# Integrin subunit alpha V (ITGAV), Canis lupus [A0A5F4BQT8]

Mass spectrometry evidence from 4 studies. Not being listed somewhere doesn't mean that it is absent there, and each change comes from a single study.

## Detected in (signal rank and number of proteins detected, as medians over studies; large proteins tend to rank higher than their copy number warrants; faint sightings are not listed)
* MDCK cells (Canis lupus familiaris with Influenza A virus)  rank 890 of 1300 (1 study)
* endothelial colony-forming cells  rank 3300 of 7200 (1 study)

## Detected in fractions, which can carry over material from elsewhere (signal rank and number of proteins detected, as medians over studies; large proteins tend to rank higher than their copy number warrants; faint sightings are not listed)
* dog uterine stromal cells, extracellular vesicles  rank 250 of 2200 (1 study)

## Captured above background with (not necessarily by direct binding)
* Pals1-APEX2-EGFP with H2O2 (0 min) vs no-peroxide control [streptavidin pull-downs of APEX2 proximity-labelled proteins from MDCK-II cells]: quantified only in Pals1 0 min (n=3)